FRG1, Protein FRG1 in Homo sapiens [Q14331] (entries 1 to 277 of 554)

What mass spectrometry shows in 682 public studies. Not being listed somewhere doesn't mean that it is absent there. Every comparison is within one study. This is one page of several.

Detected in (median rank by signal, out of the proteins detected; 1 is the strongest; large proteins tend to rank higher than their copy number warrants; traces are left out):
- SEM cells | rank 960 of 8100 (1 study)
- neurons | rank 850 of 5800 (1 study)
- double-positive cells | rank 860 of 5800 (1 study)
- Flp-In T-REx 293 cells | rank 1100 of 8300 (1 study)
- renal proximal tubular epithelial cells (Homo sapiens with BK polyomavirus) | rank 1400 of 7500 (1 study)
- embryoid bodies | rank 1300 of 7200 (1 study)
- renal proximal tubular epithelial cells | rank 1400 of 7500 (1 study)
- JeKo-1 cells | rank 1300 of 5500 (1 study)
- intermediate monocytes | rank 1100 of 4100 (1 study)
- LS174T cells | rank 1400 of 6000 (1 study)
- T-ALL cells | rank 1600 of 7500 (1 study)
- LP-1 cells | rank 1600 of 8100 (1 study)
- telencephalic organoids | rank 1400 of 5900 (1 study)
- lymphoma cell lines | rank 1800 of 9100 (1 study)
- glioma stem cells | rank 1600 of 7000 (3 studies, 1600 to 3200)
- Jurkat cells | rank 1400 of 5600 (19 studies, middle half 1200 to 1800)
- OCI-Ly1 cells | rank 1700 of 7900 (1 study)
- urothelial cells | rank 1600 of 7500 (1 study)
- B-ALL cells | rank 830 of 1800 (1 study)
- HEL cells | rank 1400 of 5500 (1 study)
- NCI-H660 cells | rank 1900 of 9500 (1 study)
- urothelial cells (Homo sapiens with BK polyomavirus) | rank 1700 of 7500 (1 study)
- neural stem cells | rank 1800 of 8400 (2 studies, 1800 to 1900)
- soleus muscle | rank 1500 of 5800 (1 study)
- intrahepatic cholangiocarcinoma cell lines | rank 1000 of 2700 (1 study)
- MV4-11 cells | rank 1600 of 6300 (6 studies, 1100 to 2100)
- HEL92.1.7 cells | rank 1600 of 5800 (1 study)
- LPS141 cells | rank 1700 of 6600 (1 study)
- Merkel cell carcinoma xenograft tumor (Homo sapiens with Mus musculus) | rank 2200 of 11000 (1 study)
- EA.hy926 cells | rank 1900 of 7900 (2 studies, 1000 to 2700)
- OPM-2 cells | rank 1900 of 8100 (1 study)
- diffuse intrinsic pontine glioma cells | rank 1100 of 2600 (1 study)
- neural progenitor cells | rank 1800 of 7300 (3 studies, 910 to 2100)
- H460 cells | rank 1700 of 6500 (1 study)
- MD55A3 cells | rank 1900 of 7700 (1 study)
- NCI-H929 cells | rank 2000 of 8500 (1 study)
- NALM-6 cells | rank 2000 of 8100 (1 study)
- A375R cells | rank 1600 of 5600 (1 study)
- HAP1 cells | rank 1800 of 7100 (11 studies, middle half 1700 to 2200)
- leukemic stem/progenitor cells | rank 2000 of 7800 (1 study)
- CD4+ T cells | rank 1600 of 5200 (4 studies, 1100 to 2200)
- RD cells | rank 2000 of 7700 (2 studies, 1800 to 2200)
- PEER cells | rank 1300 of 3400 (1 study)
- CD34+ hematopoietic stem/progenitor cells | rank 1900 of 7000 (1 study)
- melanoma cells | rank 2000 of 7400 (1 study)
- SeAx cells | rank 1300 of 3500 (1 study)
- naive T cells | rank 1700 of 5400 (1 study)
- mobilized peripheral blood CD34+ cells | rank 2100 of 8300 (1 study)
- KM12 cells | rank 1900 of 6700 (1 study)
- JJN-3 cells | rank 2100 of 8400 (1 study)
- IMR-32 cells | rank 1300 of 3200 (1 study)
- PLB-985 cells | rank 1800 of 5900 (1 study)
- SUP-T1 cells | rank 1200 of 2700 (2 studies, 1100 to 1300)
- HPB-ALL cells | rank 1300 of 3200 (1 study)
- QBI-293 cells | rank 2000 of 7000 (1 study)
- UT-7 cells | rank 1800 of 5900 (1 study)
- PSN1 cells | rank 2300 of 8900 (1 study)
- embryonic stem cells | rank 2200 of 8100 (4 studies, 1800 to 3000)
- EOL-1 cells | rank 1900 of 5900 (1 study)
- LUHMES cells | rank 1700 of 4700 (2 studies, 1400 to 1900)
- bone marrow plasma cells | rank 1900 of 5900 (1 study)
- hematopoietic stem cells | rank 1400 of 3500 (1 study)
- CD8+ T cells | rank 1300 of 2900 (1 study)
- MEG-01 cells | rank 2100 of 7300 (2 studies, 1800 to 2400)
- 293T cells (Homo sapiens with Severe acute respiratory syndrome coronavirus 2) | rank 2100 of 7600 (1 study)
- OCI-AML2 cells | rank 1800 of 5200 (2 studies, 1300 to 2300)
- HT-29 cells | rank 2200 of 7500 (5 studies, 750 to 3300)
- trophectoderm-like cells | rank 2300 of 8600 (1 study)
- Flp-In 293 cells | rank 2200 of 7700 (1 study)
- MelJuSo cells | rank 1800 of 5000 (2 studies, 1500 to 2000)
- imBMEP-A cells | rank 1500 of 3500 (1 study)
- SK-MEL-147 cells | rank 2200 of 8000 (1 study)
- THP-1 cells | rank 1900 of 5900 (13 studies, middle half 1500 to 2400)
- 293T cells | rank 2200 of 7600 (1 study)
- HEK293A cells | rank 1700 of 4400 (1 study)
- SK-N-BE(2) cells | rank 2000 of 6600 (2 studies, 1900 to 2200)
- memory T cells | rank 1900 of 5500 (1 study)
- LM2 cells | rank 2200 of 7400 (1 study)
- UM-UC-3 cells | rank 1800 of 5200 (1 study)
- VL-17A cells | rank 2000 of 6100 (1 study)
- SUM159PT cells | rank 2000 of 6000 (4 studies, 840 to 2600)
- Kasumi-1 cells | rank 1700 of 4500 (3 studies, 1500 to 2000)
- K562 cells | rank 2000 of 6100 (21 studies, middle half 1800 to 2500)
- P12-ICHIKAWA cells | rank 1500 of 3300 (1 study)
- THP-1 cells (Homo sapiens with Semliki Forest virus) | rank 1800 of 4900 (1 study)
- 143B cells | rank 1800 of 4500 (1 study)
- RS4;11 cells | rank 2000 of 5800 (1 study)
- A375 cells | rank 2000 of 6000 (13 studies, middle half 1500 to 2200)
- SK-N-BE(2) cells (Homo sapiens with Human alphaherpesvirus 3) | rank 2000 of 5600 (1 study)
- HK-2 cells | rank 1800 of 4600 (2 studies, 920 to 2700)
- KMS-34 cells | rank 1800 of 4700 (1 study)
- CCRF-CEM cells | rank 1600 of 3600 (1 study)
- RPMI-8226 cells | rank 2100 of 6200 (2 studies, 2000 to 2100)
- OCI-AML5 cells | rank 2000 of 5900 (1 study)
- stem cell-derived cerebral organoids | rank 2000 of 5600 (1 study)
- thymus | rank 1500 of 3100 (1 study)
- SKM-1 cells | rank 2100 of 6000 (1 study)
- iPSC-derived dopaminergic neurons | rank 2500 of 8800 (1 study)
- NBL-S cells | rank 1700 of 3900 (1 study)
- iPSC-derived midbrain progenitor cells | rank 2200 of 6700 (1 study)
- OV81.2 cells | rank 2300 of 7200 (1 study)
- mesenchymal stem cells | rank 2200 of 6900 (2 studies, 1600 to 2900)
- AML cells | rank 2100 of 5800 (4 studies, 1800 to 2500)
- SW480 cells | rank 2300 of 6900 (7 studies, 1400 to 3500)
- MAST109 cells | rank 2600 of 8700 (1 study)
- T-REx-293 cells | rank 2600 of 8900 (1 study)
- cancer cell lines | rank 2300 of 6900 (2 studies, 2100 to 2500)
- KCNR cells | rank 2600 of 8700 (1 study)
- SK-MEL-2 cells | rank 2200 of 6600 (1 study)
- tonsil | rank 2000 of 5000 (1 study)
- mammary epithelial and breast cancer cell lines | rank 1800 of 4300 (1 study)
- ML-2 cells | rank 2100 of 5800 (1 study)
- KARPAS-45 cells | rank 1600 of 3400 (1 study)
- blastocyst | rank 2100 of 5800 (1 study)
- HT-1080 cells | rank 2300 of 6600 (4 studies, 2300 to 2700)
- iPSC-derived neuronal cells | rank 2500 of 7600 (1 study)
- SNU-C5 cells (Homo sapiens with Escherichia coli) | rank 2700 of 9100 (1 study)
- HSB-2 cells | rank 1600 of 3300 (1 study)
- HCT-15 cells | rank 2100 of 5400 (1 study)
- chronic lymphocytic leukemia cells | rank 1800 of 4000 (2 studies, 1700 to 1900)
- PL-21 cells | rank 2200 of 5700 (1 study)
- PeTa cells | rank 1700 of 3700 (1 study)
- AMO-1 cells | rank 1800 of 3900 (2 studies, 1200 to 2400)
- NB4 cells | rank 2000 of 4900 (2 studies, 1900 to 2100)
- hESC-derived organoids | rank 2400 of 7200 (1 study)
- CD8+ CAR-T cells | rank 2300 of 6400 (1 study)
- OV231 cells | rank 2400 of 7200 (1 study)
- SK-MEL-239 cells | rank 2000 of 4700 (1 study)
- HMC3 cells | rank 2600 of 8100 (2 studies, 2000 to 3300)
- HL-60 cells | rank 2200 of 5700 (3 studies, 880 to 2500)
- SW620 cells | rank 2400 of 6700 (4 studies, 1900 to 2600)
- breast cell lines | rank 1400 of 2300 (1 study)
- MOLT-16 cells | rank 1700 of 3400 (1 study)
- BLM cells | rank 2600 of 7700 (1 study)
- B cells | rank 1600 of 2900 (3 studies, 1400 to 1800)
- H1299 cells | rank 2300 of 5900 (2 studies, 2200 to 2400)
- peripheral blood AML blasts | rank 2200 of 5500 (1 study)
- EGI-1 cells | rank 2300 of 5800 (1 study)
- LS1034 cells | rank 2700 of 7900 (1 study)
- MOLM-13 cells | rank 2700 of 7600 (2 studies, 2600 to 2700)
- T cells | rank 2000 of 4200 (6 studies, 1700 to 2900)
- DLD-1 cells | rank 2500 of 6600 (5 studies, 1500 to 3100)
- Ramos cells | rank 2100 of 4500 (5 studies, 1400 to 2700)
- SH-SY5Y cells | rank 2700 of 7500 (12 studies, middle half 2500 to 3000)
- colon cancer cells | rank 2400 of 6100 (1 study)
- MEL202 R625G-DEG cells | rank 2800 of 7900 (1 study)
- HMy2.C1R cells | rank 2700 of 7700 (1 study)
- SCC13 cells | rank 2100 of 4400 (1 study)
- RKO cells | rank 2300 of 5600 (8 studies, middle half 1900 to 2700)
- cerebral organoids | rank 2600 of 6800 (5 studies, 1300 to 3100)
- Mast97 cells | rank 2900 of 8700 (1 study)
- iPSC-derived cardiomyocyte differentiation culture | rank 2100 of 4400 (1 study)
- LOUCY cells | rank 1900 of 3600 (1 study)
- MM6 cells | rank 2400 of 5900 (1 study)
- Mono-Mac-6 cells | rank 2500 of 6000 (1 study)
- MOLT-4 cells | rank 2400 of 5600 (2 studies, 2000 to 2700)
- iPS cells | rank 2700 of 7100 (2 studies, 2100 to 3200)
- AML blasts | rank 2400 of 5800 (2 studies, 2100 to 2700)
- U2OS cells | rank 2500 of 6400 (13 studies, middle half 2300 to 3100)
- HEK293 Flp-In cells | rank 2900 of 8400 (1 study)
- MO3.13 cells | rank 1800 of 3100 (1 study)
- prostate cancer cells | rank 2900 of 8400 (2 studies, 2300 to 3500)
- H441 cells | rank 2800 of 7600 (3 studies, 1700 to 3200)
- HD-MB03 cells | rank 2100 of 4300 (2 studies, 2000 to 2200)
- 1BR3-hTERT cells | rank 2800 of 7400 (1 study)
- cervical squamous cell carcinoma cells | rank 2600 of 6300 (1 study)
- TIG-3 cells | rank 2600 of 6700 (1 study)
- NB1 cells | rank 2900 of 8300 (2 studies, 2700 to 3100)
- pancreatic cancer cells | rank 2500 of 6300 (3 studies, 1300 to 3600)
- low-grade serous ovarian cancer cells | rank 1900 of 3400 (1 study)
- SIG-M5 cells | rank 2500 of 5800 (1 study)
- HEK293 cells | rank 2700 of 6800 (36 studies, middle half 1800 to 3000)
- RC-K8 cells | rank 2900 of 7800 (1 study)
- iPSC-derived cardiac cells | rank 2700 of 6800 (1 study)
- HFFF-TERT fibroblasts (Homo sapiens with human cytomegalovirus) | rank 2800 of 7300 (1 study)
- NCI-H292 cells | rank 2500 of 6000 (1 study)
- U1 cells (Homo sapiens with Human immunodeficiency virus 1) | rank 2600 of 6400 (1 study)
- lung adenocarcinoma cells | rank 2800 of 7100 (2 studies, 1300 to 4300)
- Huh7 cells (Homo sapiens with Severe acute respiratory syndrome coronavirus 2) | rank 2900 of 7600 (1 study)
- 1321N1 cells | rank 3400 of 11000 (1 study)
- C-28/I2 cells | rank 2000 of 3800 (1 study)
- induced pluripotent stem cells | rank 2900 of 7800 (13 studies, middle half 2400 to 3700)
- DAOY cells | rank 2600 of 5900 (2 studies, 2100 to 3000)
- SNU-C5 cells | rank 3000 of 8000 (1 study)
- SET-2 cells | rank 2600 of 5900 (1 study)
- peripheral blood leukemia cells | rank 2500 of 5600 (3 studies, 2300 to 2700)
- MKL-1 cells (Homo sapiens with Merkel cell polyomavirus) | rank 2100 of 3900 (1 study)
- JHOC-5 cells | rank 2800 of 6900 (2 studies, 2600 to 2900)
- MDA-MB-468 cells | rank 3100 of 8800 (2 studies, 2500 to 3800)
- HPAF-II cells | rank 2400 of 4900 (1 study)
- acute myeloid leukemia cells | rank 2200 of 4300 (1 study)
- U-87 MG cells | rank 3000 of 7900 (2 studies)
- iPSC-derived neurons | rank 2800 of 6600 (5 studies, 1600 to 4100)
- ME-1 cells | rank 2600 of 5800 (1 study)
- foreskin fibroblasts | rank 2900 of 7200 (1 study)
- SD-1 cells | rank 2600 of 5700 (1 study)
- umbilical vein endothelial cells | rank 2600 of 5900 (2 studies, 1500 to 3700)
- kidney tubular epithelial cells | rank 3300 of 9200 (1 study)
- Ewing sarcoma xenograft tumors (Homo sapiens with Mus musculus) | rank 2600 of 5600 (1 study)
- A673 cells | rank 2700 of 5900 (2 studies, 2000 to 3300)
- CD4+CCR6+ T cells | rank 2400 of 5000 (1 study)
- MFM223 and MDA-MB-231 cells | rank 2900 of 6900 (1 study)
- D283 Med cells | rank 3400 of 9600 (1 study)
- HPNE cells | rank 2400 of 4900 (1 study)
- medulloblastoma | rank 3000 of 7700 (2 studies, 2900 to 3200)
- HaCaT cells | rank 2900 of 7100 (4 studies, 2600 to 3900)
- Ishikawa cells | rank 2600 of 5400 (2 studies, 2500 to 2600)
- U937 cells | rank 2600 of 5400 (6 studies, 2500 to 3000)
- HUVEC | rank 3200 of 8500 (3 studies, 3100 to 4000)
- BE(2)-C cells | rank 2600 of 5400 (2 studies, 2300 to 2900)
- Ewing sarcoma cells | rank 3000 of 7300 (1 study)
- N/TERT-1 keratinocytes | rank 2900 of 6900 (1 study)
- H9 embryonic stem cells | rank 2400 of 4600 (1 study)
- NCI-H1975 cells | rank 3100 of 7900 (1 study)
- HEK293T cells | rank 2800 of 6300 (28 studies, middle half 2200 to 3200)
- Capan-2 cells | rank 2500 of 4900 (1 study)
- TEX cells | rank 2900 of 6800 (1 study)
- LS180 cells | rank 3700 of 11000 (1 study)
- ES-2 cells | rank 2500 of 4800 (1 study)
- HCT116 cells | rank 2800 of 6300 (21 studies, middle half 2600 to 3400)
- KBM-7 cells | rank 3100 of 7500 (1 study)
- LM3 cells | rank 2600 of 5300 (1 study)
- 22Rv1 cells | rank 2800 of 6000 (5 studies, 1400 to 4300)
- MM.1S cells | rank 2700 of 5900 (7 studies, 2100 to 3700)
- fibroblasts | rank 3000 of 7000 (4 studies, 2500 to 4500)
- iPSC-derived neural cells | rank 3300 of 8300 (1 study)
- medulloblastoma tumor | rank 3300 of 8300 (1 study)
- OKF6/TERT1 cells | rank 2300 of 4100 (1 study)
- osteosarcoma cells | rank 3100 of 7100 (1 study)
- giant cell tumor of bone cells | rank 3100 of 7000 (1 study)
- BT-549 cells | rank 3200 of 7500 (1 study)
- MDA-MB-231 cells | rank 2600 of 4900 (23 studies, middle half 2200 to 2900)
- MCF-7 cells | rank 3000 of 6800 (14 studies, middle half 2300 to 3400)
- WaGa cells (Homo sapiens with Merkel cell polyomavirus) | rank 2400 of 4200 (1 study)
- T24 cells | rank 3200 of 7700 (2 studies, 2800 to 3700)
- MIA PaCa-2 cells | rank 2900 of 6100 (9 studies, middle half 2400 to 3100)
- OECM-1 cells | rank 3000 of 6700 (1 study)
- Panc-1 cells | rank 3100 of 7200 (4 studies, 3000 to 4100)
- neutrophils | rank 2600 of 5000 (1 study)
- SK-OV-3 cells | rank 2600 of 4800 (3 studies, 2000 to 2800)
- myotubes | rank 2600 of 4800 (1 study)
- HepG2 cells | rank 3000 of 6700 (17 studies, middle half 2600 to 3200)
- AGS cells | rank 2700 of 5300 (3 studies, 2000 to 4100)
- luminal progenitor cells | rank 2900 of 5800 (1 study)
- OCI-AML3 cells | rank 2500 of 4300 (3 studies, 1400 to 2600)
- SK-N-BE(2)-C cells | rank 2600 of 4700 (1 study)
- choroid plexus organoids | rank 3000 of 6300 (1 study)
- ARPE-19 cells | rank 3400 of 8300 (1 study)
- SK-MEL-28 cells | rank 3900 of 11000 (1 study)
- HMEC-1 cells | rank 2200 of 3300 (1 study)
- ALL-SIL cells | rank 2200 of 3300 (1 study)
- A431 cells | rank 3400 of 8000 (2 studies, 3200 to 3600)
- iPSC-derived endothelial cells | rank 3100 of 6700 (1 study)
- OVCAR-3 cells | rank 3500 of 8700 (2 studies, 3500 to 3600)
- fibroblasts (Homo sapiens with Murine respirovirus) | rank 3300 of 7300 (1 study)
- pluripotent stem cells | rank 2900 of 5600 (1 study)
- trophoblast stem cells | rank 2500 of 4400 (1 study)
- breast tumor | rank 2600 of 4700 (2 studies, 2300 to 2900)
- A2780 cells | rank 3300 of 7300 (3 studies, 1900 to 4200)
- AsPC-1 cells | rank 3100 of 6700 (1 study)
- BT-474 cells | rank 3000 of 6100 (3 studies, 3000 to 3500)
- KG-1a cells | rank 3000 of 6000 (1 study)
- ovarian clear cell carcinoma cells | rank 3000 of 6100 (1 study)
- BeWo b30 cells | rank 2400 of 4000 (1 study)
- brain endothelial cells | rank 3600 of 8500 (1 study)
- THP-1 macrophages | rank 2700 of 4900 (3 studies, 2700 to 3400)
- Expi293F cells | rank 2300 of 3400 (1 study)
- skin fibroblasts | rank 2900 of 5700 (3 studies, 2400 to 3000)
- BJ-5ta cells | rank 3100 of 6400 (1 study)
- dermal microvascular endothelial cells | rank 3200 of 6700 (2 studies, 3100 to 3200)
- CD3+ T cells | rank 2200 of 3100 (1 study)
- KG-1 cells | rank 3000 of 6000 (1 study)
- NLF cells | rank 2300 of 3600 (1 study)
- monocyte-derived macrophages | rank 3000 of 5800 (3 studies, 2800 to 3500)
- Hep3B2.1-7 cells | rank 3200 of 6600 (1 study)
- T47D cells | rank 3000 of 5900 (1 study)
- glioblastoma cells | rank 3300 of 7200 (3 studies, 2300 to 4400)